A0A9L0SX36 (Uncharacterized protein), Equus caballus

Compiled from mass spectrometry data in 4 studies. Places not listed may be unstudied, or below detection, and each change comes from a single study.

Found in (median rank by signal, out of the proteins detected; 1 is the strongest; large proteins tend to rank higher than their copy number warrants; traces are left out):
• blood serum: #39 of 110 (1 study)
• articular cartilage: #1000 of 3000 (1 study)
• deep digital flexor tendon: #1600 of 3900 (1 study)

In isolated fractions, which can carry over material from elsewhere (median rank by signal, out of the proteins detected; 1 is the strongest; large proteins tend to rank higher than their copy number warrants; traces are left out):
• blood plasma, depleted of abundant proteins: #210 of 930 (1 study)

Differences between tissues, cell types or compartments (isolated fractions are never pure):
• deep digital flexor tendon vs common digital extensor tendon — Equus caballus — 3.2× higher (n=19)